## STK10 serine/threonine kinase 10 in Equus caballus

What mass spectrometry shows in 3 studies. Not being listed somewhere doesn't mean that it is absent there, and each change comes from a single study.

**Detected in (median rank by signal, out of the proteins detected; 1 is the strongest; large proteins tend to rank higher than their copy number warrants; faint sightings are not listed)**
  articular cartilage | #430 of 3000 (1 study)
  synovial fluid | #330 of 670 (1 study)
  left ventricle | #2400 of 4500 (1 study)
  left atrium | #2500 of 4500 (1 study)
  right atrium | #2600 of 4800 (1 study)
  right ventricle | #2700 of 4600 (1 study)